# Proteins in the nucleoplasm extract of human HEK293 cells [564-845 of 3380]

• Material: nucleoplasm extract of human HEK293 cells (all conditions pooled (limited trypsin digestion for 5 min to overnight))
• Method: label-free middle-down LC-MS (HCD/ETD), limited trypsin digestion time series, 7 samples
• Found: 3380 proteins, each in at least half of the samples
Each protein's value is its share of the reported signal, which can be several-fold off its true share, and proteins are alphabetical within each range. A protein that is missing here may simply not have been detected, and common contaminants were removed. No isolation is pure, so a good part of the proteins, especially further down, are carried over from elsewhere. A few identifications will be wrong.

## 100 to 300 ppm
gene	accession	name	known location
ACOT13	Q9NPJ3	Acyl-coenzyme A thioesterase 13	cytoplasm and cytosol
ADARB1	P78563	Double-stranded RNA-specific editase 1	nucleus and nucleolus
AFDN	P55196	Afadin	cell junction and adherens junction
AFG3L2	Q9Y4W6	Mitochondrial inner membrane m-AAA protease component AFG3L2	mitochondrion
AHCTF1	Q8WYP5	Protein ELYS	cytoplasm and nucleus
AHCY	P23526	Adenosylhomocysteinase	cytoplasm and melanosome
AHNAK	Q09666	Neuroblast differentiation-associated protein AHNAK	nucleus
AK4	P27144	Adenylate kinase 4, mitochondrial	mitochondrion
AKR1B1	P15121	Aldo-keto reductase family 1 member B1	cytoplasm
ALDH6A1	Q02252	Methylmalonate-semialdehyde/malonate-semialdehyde dehydrogenase [acylating], mitochondrial	mitochondrion
ALDH9A1	P49189	4-trimethylaminobutyraldehyde dehydrogenase	cytoplasm and cytosol
ANLN	Q9NQW6	Anillin	nucleus and cytoplasm
ANP32B	Q92688	Acidic leucine-rich nuclear phosphoprotein 32 family member B	nucleus and cytoplasm
ANP32E	Q9BTT0	Acidic leucine-rich nuclear phosphoprotein 32 family member E	cytoplasm and nucleus
ANXA11	P50995	Annexin A11	cytoplasm and melanosome
ANXA5	P08758	Annexin A5	
ANXA6	P08133	Annexin A6	cytoplasm and melanosome
ARHGDIA	P52565	Rho GDP-dissociation inhibitor 1	cytoplasm
ARHGEF1	Q92888	Rho guanine nucleotide exchange factor 1	cytoplasm and membrane
ATIC	P31939	Bifunctional purine biosynthesis protein ATIC	cytoplasm and cytosol
ATP5PB	P24539	ATP synthase peripheral stalk subunit b, mitochondrial	mitochondrion
ATP5PD	O75947	ATP synthase peripheral stalk subunit d, mitochondrial	mitochondrion
ATP5PF	P18859	ATP synthase peripheral stalk subunit F6, mitochondrial	mitochondrion
BCAS2	O75934	Pre-mRNA-splicing factor SPF27	nucleus and nucleolus
BOD1L1	Q8NFC6	Biorientation of chromosomes in cell division protein 1-like 1	chromosome
BOLA2	Q9H3K6	BolA-like protein 2	cytoplasm and nucleus
BRD2	P25440	Bromodomain-containing protein 2	nucleus and chromosome
BRD4	O60885	Bromodomain-containing protein 4	nucleus and chromosome
BSG	P35613	Basigin	melanosome and cell membrane
BUB3	O43684	Mitotic checkpoint protein BUB3	nucleus and chromosome
CA2	P00918	Carbonic anhydrase 2	cytoplasm and cell membrane
CACYBP	Q9HB71	Calcyclin-binding protein	nucleus and cytoplasm
CALD1	Q05682	Caldesmon	cytoplasm and cytoskeleton
CAPZB	P47756	F-actin-capping protein subunit beta	cytoplasm and cytoskeleton
CBR1	P16152	Carbonyl reductase [NADPH] 1	cytoplasm
CCAR1	Q8IX12	Cell division cycle and apoptosis regulator protein 1	cytoplasm and perinuclear region
CCDC47	Q96A33	PAT complex subunit CCDC47	endoplasmic reticulum and rough endoplasmic reticulum membrane
CCNB1	P14635	G2/mitotic-specific cyclin-B1	cytoplasm and nucleus
CELF1	Q92879	CUGBP Elav-like family member 1	nucleus and cytoplasm
CENPF	P49454	Centromere protein F	cytoplasm and perinuclear region
CHERP	Q8IWX8	Calcium homeostasis endoplasmic reticulum protein	cytoplasm and perinuclear region
CKAP2	Q8WWK9	Cytoskeleton-associated protein 2	cytoplasm and cytoskeleton
CKAP5	Q14008	Cytoskeleton-associated protein 5	cytoplasm and cytoskeleton
CLPB	Q9H078	Mitochondrial disaggregase	mitochondrion
CLTA	P09496	Clathrin light chain A	cytoplasmic vesicle membrane and membrane
CNBP	P62633	CCHC-type zinc finger nucleic acid binding protein	nucleus and cytoplasm
COMT	P21964	Catechol O-methyltransferase	cytoplasm and cell membrane
CPNE3	O75131	Copine-3	nucleus and cytoplasm
CPNE8	Q86YQ8	Copine-8	
CPSF2	Q9P2I0	Cleavage and polyadenylation specificity factor subunit 2	nucleus
CROCC	Q5TZA2	Rootletin	cytoplasm and cytoskeleton
CSTF3	Q12996	Cleavage stimulation factor subunit 3	nucleus
CTNNA1	P35221	Catenin alpha-1	cytoplasm and cytoskeleton
CTTN	Q14247	Src substrate cortactin	cytoplasm and cytoskeleton
CWC15	Q9P013	Spliceosome-associated protein CWC15 homolog	nucleus
CYB5R3	P00387	NADH-cytochrome b5 reductase 3	endoplasmic reticulum and mitochondrion
CYC1	P08574	Cytochrome c1, heme protein, mitochondrial	mitochondrion
DARS2	Q6PI48	Aspartate--tRNA ligase, mitochondrial	mitochondrion
DCTN1	Q14203	Dynactin subunit 1	cytoplasm and cytoskeleton
DDOST	P39656	Dolichyl-diphosphooligosaccharide--protein glycosyltransferase 48 kDa subunit	endoplasmic reticulum
DDX27	Q96GQ7	Probable ATP-dependent RNA helicase DDX27	nucleus and nucleolus
DDX50	Q9BQ39	ATP-dependent RNA helicase DDX50	nucleus and nucleolus
DDX52	Q9Y2R4	Probable ATP-dependent RNA helicase DDX52	nucleus and nucleolus
DDX56	Q9NY93	Probable ATP-dependent RNA helicase DDX56	nucleus and nucleolus
DIS3	Q9Y2L1	Exosome complex exonuclease RRP44	cytoplasm and nucleus
DNMT1	P26358	DNA (cytosine-5)-methyltransferase 1	nucleus
DNTTIP2	Q5QJE6	Deoxynucleotidyltransferase terminal-interacting protein 2	nucleus and nucleolus
DSG2	Q14126	Desmoglein-2	cell membrane and cell junction
DYNC1H1	Q14204	Cytoplasmic dynein 1 heavy chain 1	cytoplasm and cytoskeleton
ECH1	Q13011	Delta(3,5)-Delta(2,4)-dienoyl-CoA isomerase, mitochondrial	mitochondrion and peroxisome
ECI2	O75521	Enoyl-CoA delta isomerase 2	mitochondrion and peroxisome
EDF1	O60869	Endothelial differentiation-related factor 1	cytoplasm and nucleus
EIF1AX/EIF1AY	P47813	Eukaryotic translation initiation factor 1A, X-chromosomal	cytoplasm
EIF3B	P55884	Eukaryotic translation initiation factor 3 subunit B	cytoplasm and stress granule
EIF3C/EIF3CL	Q99613	Eukaryotic translation initiation factor 3 subunit C	cytoplasm
EIF3D	O15371	Eukaryotic translation initiation factor 3 subunit D	cytoplasm
EIF3I	Q13347	Eukaryotic translation initiation factor 3 subunit I	cytoplasm
EIF4B	P23588	Eukaryotic translation initiation factor 4B	
EIF4G1	Q04637	Eukaryotic translation initiation factor 4 gamma 1	cytoplasm and nucleus
EIF6	P56537	Eukaryotic translation initiation factor 6	cytoplasm and nucleus
ELAVL1	Q15717	ELAV-like protein 1	cytoplasm and nucleus
ENY2	Q9NPA8	Transcription and mRNA export factor ENY2	nucleus and nucleoplasm
EP300	Q09472	Histone acetyltransferase p300	cytoplasm and nucleus
EPB41	P11171	Protein 4.1	cytoplasm and cytoskeleton
EPRS1	P07814	Bifunctional glutamate/proline--tRNA ligase	cytoplasm and cytosol
ERLIN2	O94905	Erlin-2	endoplasmic reticulum
ERP29	P30040	Endoplasmic reticulum resident protein 29	endoplasmic reticulum and melanosome
ESD	P10768	S-formylglutathione hydrolase	cytoplasm and cytoplasmic vesicle
ESYT1	Q9BSJ8	Extended synaptotagmin-1	endoplasmic reticulum and cell membrane
EWSR1	Q01844	RNA-binding protein EWS	nucleus and cytoplasm
EXOSC10	Q01780	Exosome complex component 10	cytoplasm and nucleus
EXOSC3	Q9NQT5	Exosome complex component RRP40	cytoplasm and nucleus
EXOSC6	Q5RKV6	Exosome complex component MTR3	cytoplasm and nucleus
FAF2	Q96CS3	FAS-associated factor 2	cytoplasm and lipid droplet
FAM133B	Q5BKY9	Protein FAM133B	
FAM162A	Q96A26	Protein FAM162A	mitochondrion
FAM50A	Q14320	Protein FAM50A	nucleus
FARSB	Q9NSD9	Phenylalanine--tRNA ligase beta subunit	cytoplasm
FASN	P49327	Fatty acid synthase	cytoplasm and melanosome
FIP1L1	Q6UN15	Pre-mRNA 3'-end-processing factor FIP1	nucleus
FKBP8	Q14318	Peptidyl-prolyl cis-trans isomerase FKBP8	mitochondrion
FLOT2	Q14254	Flotillin-2	cell membrane and membrane
G3BP1	Q13283	Ras GTPase-activating protein-binding protein 1	cytoplasm and cytosol
GATAD2B	Q8WXI9	Transcriptional repressor p66-beta	nucleus and chromosome
GATC	O43716	Glutamyl-tRNA(Gln) amidotransferase subunit C, mitochondrial	mitochondrion
GLO1	Q04760	Lactoylglutathione lyase	
GOLGB1	Q14789	Golgin subfamily B member 1	Golgi
GPHN	F5H039	Gephyrin	
GRHPR	Q9UBQ7	Glyoxylate reductase/hydroxypyruvate reductase	
GRSF1	Q12849	G-rich sequence factor 1	mitochondrion and cytoplasm
H2BC26	Q8N257	Histone H2B type 3-B	nucleus and chromosome
HDAC1	Q13547	Histone deacetylase 1	nucleus
HINT2	Q9BX68	Adenosine 5'-monophosphoramidase HINT2	mitochondrion
HMGA1	P17096	High mobility group protein HMG-I/HMG-Y	nucleus and chromosome
HSDL2	Q6YN16	Hydroxysteroid dehydrogenase-like protein 2	peroxisome and mitochondrion
HSPH1	Q92598	Heat shock protein 105 kDa	cytoplasm
IDH3B	O43837	Isocitrate dehydrogenase [NAD] subunit beta, mitochondrial	mitochondrion
IGF2BP3	O00425	Insulin-like growth factor 2 mRNA-binding protein 3	nucleus and cytoplasm
IMPDH2	P12268	Inosine-5'-monophosphate dehydrogenase 2	cytoplasm and nucleus
IQGAP1	P46940	Ras GTPase-activating-like protein IQGAP1	cell membrane and nucleus
IRS4	O14654	Insulin receptor substrate 4	cell membrane
KIAA1191	Q96A73	Putative monooxygenase p33MONOX	cytoplasm
KIF4A	O95239	Chromosome-associated kinesin KIF4A	nucleus and cytoplasm
KRT18	P05783	Keratin, type I cytoskeletal 18	nucleus and cytoplasm
KRT8	P05787	Keratin, type II cytoskeletal 8	cytoplasm and nucleus
LEO1	Q8WVC0	RNA polymerase-associated protein LEO1	nucleus
LGALS1	P09382	Galectin-1	secreted and extracellular space
LIG3	P49916	DNA ligase 3	mitochondrion and nucleus
LIMA1	Q9UHB6	LIM domain and actin-binding protein 1	cytoplasm and cell junction
LIN7C	Q9NUP9	Protein lin-7 homolog C	cell membrane and basolateral cell membrane
LYAR	Q9NX58	Cell growth-regulating nucleolar protein	nucleus and nucleolus
MAPRE1	Q15691	Microtubule-associated protein RP/EB family member 1	cytoplasm and cytoskeleton
MAZ	P56270	Myc-associated zinc finger protein	nucleus
MCCC2	Q9HCC0	Methylcrotonoyl-CoA carboxylase beta chain, mitochondrial	mitochondrion
MCM5	P33992	DNA replication licensing factor MCM5	nucleus and chromosome
MPHOSPH10	O00566	U3 small nucleolar ribonucleoprotein protein MPP10	nucleus and nucleolus
MRPL15	Q9P015	Large ribosomal subunit protein uL15m	mitochondrion
MRPL43	Q8N983	Large ribosomal subunit protein mL43	mitochondrion
MRPL46	Q9H2W6	Large ribosomal subunit protein mL46	mitochondrion
MRPS18B	Q9Y676	Small ribosomal subunit protein mS40	mitochondrion
MRPS22	P82650	Small ribosomal subunit protein mS22	mitochondrion
MRPS23	Q9Y3D9	Small ribosomal subunit protein mS23	mitochondrion
MRPS26	Q9BYN8	Small ribosomal subunit protein mS26	mitochondrion
MRPS28	Q9Y2Q9	Small ribosomal subunit protein bS1m	mitochondrion
MRTO4	Q9UKD2	mRNA turnover protein 4 homolog	nucleus and nucleolus
MSH2	P43246	DNA mismatch repair protein Msh2	nucleus and chromosome
MSH6	P52701	DNA mismatch repair protein Msh6	nucleus and chromosome
MTDH	Q86UE4	Protein LYRIC	endoplasmic reticulum and nucleus
MTHFD1L	Q6UB35	Monofunctional C1-tetrahydrofolate synthase, mitochondrial	mitochondrion
MTREX	P42285	Exosome RNA helicase MTR4	nucleus and nucleoplasm
NACA	E9PAV3	Nascent polypeptide-associated complex subunit alpha, muscle-specific form	cytoplasm and nucleus
NDUFA7	O95182	NADH dehydrogenase [ubiquinone] 1 alpha subcomplex subunit 7	mitochondrion
NDUFA8	P51970	NADH dehydrogenase [ubiquinone] 1 alpha subcomplex subunit 8	mitochondrion
NDUFS6	O75380	NADH dehydrogenase [ubiquinone] iron-sulfur protein 6, mitochondrial	mitochondrion
NEDD8	Q15843	Ubiquitin-like protein NEDD8	nucleus
NHP2	Q9NX24	H/ACA ribonucleoprotein complex subunit 2	nucleus and nucleolus
NKRF	O15226	NF-kappa-B-repressing factor	nucleus and nucleolus
NOP10	Q9NPE3	H/ACA ribonucleoprotein complex subunit 3	nucleus and nucleolus
NOP14	P78316	Nucleolar protein 14	nucleus and nucleolus
NPM3	O75607	Nucleoplasmin-3	nucleus and nucleolus
NTPCR	Q9BSD7	Cancer-related nucleoside-triphosphatase	
NUP107	P57740	Nuclear pore complex protein Nup107	nucleus and nuclear pore complex
NUP210	Q8TEM1	Nuclear pore membrane glycoprotein 210	nucleus and nuclear pore complex
NUP214	P35658	Nuclear pore complex protein Nup214	nucleus and nuclear pore complex
NUP50	Q9UKX7	Nuclear pore complex protein Nup50	nucleus and nuclear pore complex
NUP93	Q8N1F7	Nuclear pore complex protein Nup93	nucleus and nuclear pore complex
OGDH	Q02218	2-oxoglutarate dehydrogenase complex component E1	mitochondrion and nucleus
PCK2	Q16822	Phosphoenolpyruvate carboxykinase [GTP], mitochondrial	mitochondrion
PCMT1	P22061	Protein-L-isoaspartate(D-aspartate) O-methyltransferase	cytoplasm and cytosol
PCNP	Q8WW12	PEST proteolytic signal-containing nuclear protein	nucleus
PDCD6IP	Q8WUM4	Programmed cell death 6-interacting protein	cytoplasm and cytosol
PDHX	O00330	Pyruvate dehydrogenase protein X component, mitochondrial	mitochondrion
PDLIM1	O00151	PDZ and LIM domain protein 1	cytoplasm and cytoskeleton
PDS5B	Q9NTI5	Sister chromatid cohesion protein PDS5 homolog B	nucleus
PES1	O00541	Pescadillo homolog	nucleus and nucleolus
PFAS	O15067	Phosphoribosylformylglycinamidine synthase	cytoplasm
PGAM1	P18669	Phosphoglycerate mutase 1	
PGAM5	Q96HS1	Serine/threonine-protein phosphatase PGAM5, mitochondrial	mitochondrion
PIN1	Q13526	Peptidyl-prolyl cis-trans isomerase NIMA-interacting 1	nucleus and cytoplasm
PIN4	Q9Y237	Peptidyl-prolyl cis-trans isomerase NIMA-interacting 4	nucleus and nucleolus
PITRM1	Q5JRX3	Presequence protease, mitochondrial	mitochondrion
PLS3	P13797	Plastin-3	cytoplasm
PMPCA	Q10713	Mitochondrial-processing peptidase subunit alpha	mitochondrion
PMPCB	O75439	Mitochondrial-processing peptidase subunit beta	mitochondrion
POLR2A	P24928	DNA-directed RNA polymerase II subunit RPB1	nucleus and cytoplasm
POLR2B	P30876	DNA-directed RNA polymerase II subunit RPB2	nucleus
PPA1	Q15181	Inorganic pyrophosphatase	cytoplasm
PPAN	Q9NQ55	Suppressor of SWI4 1 homolog	nucleus and nucleolus
PPM1G	O15355	Protein phosphatase 1G	cytoplasm and membrane
PPP1CA	P62136	Serine/threonine-protein phosphatase PP1-alpha catalytic subunit	cytoplasm and nucleus
PPP2R1A	P30153	Serine/threonine-protein phosphatase 2A 65 kDa regulatory subunit A alpha isoform	cytoplasm and nucleus
PRC1	O43663	Protein regulator of cytokinesis 1	nucleus and cytoplasm
PRKCSH	P14314	Glucosidase 2 subunit beta	endoplasmic reticulum
PRPF38B	Q5VTL8	Pre-mRNA-splicing factor 38B	nucleus
PRPF4	O43172	U4/U6 small nuclear ribonucleoprotein Prp4	nucleus
PRPF40A	O75400	Pre-mRNA-processing factor 40 homolog A	nucleus
PTGES3	Q15185	Prostaglandin E synthase 3	cytoplasm
QKI	Q96PU8	KH domain-containing RNA-binding protein QKI	nucleus and cytoplasm
RAB11B	Q15907	Ras-related protein Rab-11B	recycling endosome membrane and cytoplasmic vesicle
RAB7A	P51149	Ras-related protein Rab-7a	cytoplasmic vesicle and phagosome membrane
RAC1/RAC2	P63000	Ras-related C3 botulinum toxin substrate 1	cell membrane and melanosome
RAD21	O60216	Double-strand-break repair protein rad21 homolog	nucleus and chromosome
RAP1B/RAP1BL	P61224	Ras-related protein Rap-1b	cell membrane and cytoplasm
RBM10	P98175	RNA-binding protein 10	nucleus
RBM15	Q96T37	RNA-binding protein 15	nucleus and nucleoplasm
RBM34	P42696	RNA-binding protein 34	nucleus and nucleolus
RBM8A	Q9Y5S9	RNA-binding protein 8A	nucleus and cytoplasm
RHOA	P61586	Transforming protein RhoA	cell membrane and cytoplasm
RIF1	Q5UIP0	Telomere-associated protein RIF1	nucleus and chromosome
RNF2	Q99496	E3 ubiquitin-protein ligase RING2	nucleus and cytoplasm
RNF40	O75150	E3 ubiquitin-protein ligase BRE1B	nucleus
RPA3	P35244	Replication protein A 14 kDa subunit	nucleus
RPF2	Q9H7B2	Ribosome production factor 2 homolog	nucleus and nucleolus
RPL39/RPL39P5	P62891	Large ribosomal subunit protein eL39	cytoplasm
RPL7L1	Q6DKI1	Ribosomal protein uL30-like	
RPLP1	P05386	Large ribosomal subunit protein P1	
RPN2	P04844	Dolichyl-diphosphooligosaccharide--protein glycosyltransferase subunit 2	endoplasmic reticulum
RPS15A	P62244	Small ribosomal subunit protein uS8	cytoplasm and nucleus
RRP1	P56182	Ribosomal RNA processing protein 1 homolog A	nucleus and nucleolus
RRP12	Q5JTH9	RRP12-like protein	nucleus and nucleolus
RRP15	Q9Y3B9	RRP15-like protein	
SAE1	Q9UBE0	SUMO-activating enzyme subunit 1	nucleus
SAFB2	Q14151	Scaffold attachment factor B2	cytoplasm and nucleus
SART1	O43290	U4/U6.U5 tri-snRNP-associated protein 1	nucleus
SART3	Q15020	Spliceosome associated factor 3, U4/U6 recycling protein	nucleus and nucleoplasm
SCRIB	Q14160	Protein scribble homolog	cell membrane and cell junction
SEC61B	P60468	Protein transport protein Sec61 subunit beta	endoplasmic reticulum
SEPTIN2	Q15019	Septin-2	cytoplasm and cytoskeleton
SF3A2	Q15428	Splicing factor 3A subunit 2	nucleus
SF3B5	Q9BWJ5	Splicing factor 3B subunit 5	nucleus
SMC2	O95347	Structural maintenance of chromosomes protein 2	nucleus and cytoplasm
SMCHD1	A6NHR9	Structural maintenance of chromosomes flexible hinge domain-containing protein 1	chromosome
SMU1	Q2TAY7	WD40 repeat-containing protein SMU1	cytoplasm and nucleus
SNRPA1	P09661	U2 small nuclear ribonucleoprotein A'	nucleus
SNRPF	P62306	Small nuclear ribonucleoprotein F	cytoplasm and cytosol
SNRPG/SNRPGP15	P62308	Small nuclear ribonucleoprotein G	cytoplasm and cytosol
SRRM1	Q8IYB3	Serine/arginine repetitive matrix protein 1	nucleus
SRSF11	Q05519	Serine/arginine-rich splicing factor 11	nucleus
SSR4	P51571	Translocon-associated protein subunit delta	endoplasmic reticulum
SUB1	P53999	Activated RNA polymerase II transcriptional coactivator p15	nucleus
SUCLA2	Q9P2R7	Succinate--CoA ligase [ADP-forming] subunit beta, mitochondrial	mitochondrion
SUCLG2	Q96I99	Succinate--CoA ligase [GDP-forming] subunit beta, mitochondrial	mitochondrion
SUPT6H	Q7KZ85	Transcription elongation factor SPT6	nucleus
SURF6	O75683	Surfeit locus protein 6	nucleus and nucleoplasm
TACO1	Q9BSH4	Translational activator of cytochrome c oxidase 1	mitochondrion
TAF15	Q92804	TATA-binding protein-associated factor 2N	nucleus and cytoplasm
TAGLN2	P37802	Transgelin-2	
TALDO1	P37837	Transaldolase	nucleus and cytoplasm
TARS2	Q9BW92	Threonine--tRNA ligase, mitochondrial	mitochondrion
TBL3	Q12788	Transducin beta-like protein 3	nucleus and nucleolus
TCEA1	P23193	Transcription elongation factor A protein 1	nucleus
TECR	Q9NZ01	Very-long-chain enoyl-CoA reductase	endoplasmic reticulum
TFAM	Q00059	Transcription factor A, mitochondrial	mitochondrion
TIMM44	O43615	Mitochondrial import inner membrane translocase subunit TIM44	mitochondrion
TIMM9	Q9Y5J7	Mitochondrial import inner membrane translocase subunit Tim9	mitochondrion
TMA7	Q9Y2S6	Translation machinery-associated protein 7	
TMED10	P49755	Transmembrane emp24 domain-containing protein 10	endoplasmic reticulum and Golgi
TMSB10	P63313	Thymosin beta-10	cytoplasm and cytoskeleton
TOP2B	Q02880	DNA topoisomerase 2-beta	nucleus and nucleolus
TOR1AIP1	Q5JTV8	Torsin-1A-interacting protein 1	nucleus
TPI1	P60174	Triosephosphate isomerase	cytoplasm
TPT1	P13693	Translationally-controlled tumor protein	cytoplasm
TSFM	P43897	Elongation factor Ts, mitochondrial	mitochondrion
UBA2	Q9UBT2	SUMO-activating enzyme subunit 2	cytoplasm and nucleus
UBTF	P17480	Nucleolar transcription factor 1	nucleus and nucleolus
UQCRQ	O14949	Cytochrome b-c1 complex subunit 8	mitochondrion
UTP11	Q9Y3A2	Probable U3 small nucleolar RNA-associated protein 11	nucleus and nucleolus
UTP14A	Q9BVJ6	U3 small nucleolar RNA-associated protein 14 homolog A	nucleus and nucleolus
UTP18	Q9Y5J1	U3 small nucleolar RNA-associated protein 18 homolog	nucleus and nucleolus
UTRN	P46939	Utrophin	postsynaptic cell membrane and cytoplasm
VRK1	Q99986	Serine/threonine-protein kinase VRK1	nucleus and cytoplasm
WDR1	O75083	WD repeat-containing protein 1	cytoplasm and cytoskeleton
WDR36	Q8NI36	WD repeat-containing protein 36	nucleus and nucleolus
WDR43	Q15061	WD repeat-containing protein 43	nucleus and nucleolus
WDR46	O15213	WD repeat-containing protein 46	nucleus and nucleolus
XRN2	Q9H0D6	5'-3' exoribonuclease 2	nucleus and nucleolus
YWHAH	Q04917	14-3-3 protein eta	
YWHAQ	P27348	14-3-3 protein theta	cytoplasm
YY1	P25490	Transcriptional repressor protein YY1	nucleus
ZC3H14	Q6PJT7	Zinc finger CCCH domain-containing protein 14	nucleus and cytoplasm
ZNF638	Q14966	Zinc finger protein 638	nucleus
ZRANB2	O95218	Zinc finger Ran-binding domain-containing protein 2	nucleus